**Dehydrogenase/reductase 7 (DHRS7), Canis lupus**

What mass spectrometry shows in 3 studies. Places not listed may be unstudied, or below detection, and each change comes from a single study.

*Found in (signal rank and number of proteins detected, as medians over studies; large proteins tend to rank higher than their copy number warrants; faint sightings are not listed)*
endothelial colony-forming cells — #1800 of 7200 (1 study)
mammary tumor — #1000 of 2000 (1 study)

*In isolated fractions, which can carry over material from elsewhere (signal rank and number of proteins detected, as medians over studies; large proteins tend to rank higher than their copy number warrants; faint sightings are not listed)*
cecum, mucus — #490 of 2700 (1 study)
distal colon, mucus — #710 of 3600 (1 study)
proximal colon, mucus — #890 of 3200 (1 study)
ileum, mucus — #910 of 3100 (1 study)